**Macaca fascicularis ARFGEF1, ADP ribosylation factor guanine nucleotide exchange factor 1 [A0A2K5URX1]**

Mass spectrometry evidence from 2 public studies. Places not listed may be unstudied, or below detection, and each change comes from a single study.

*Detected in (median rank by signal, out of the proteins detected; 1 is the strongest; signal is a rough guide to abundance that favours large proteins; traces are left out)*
- sperm; rank 1000 of 1500 (1 study)
- cerebral cortex; rank 2000 of 5300 (1 study)
- spinal cord; rank 2300 of 5200 (1 study)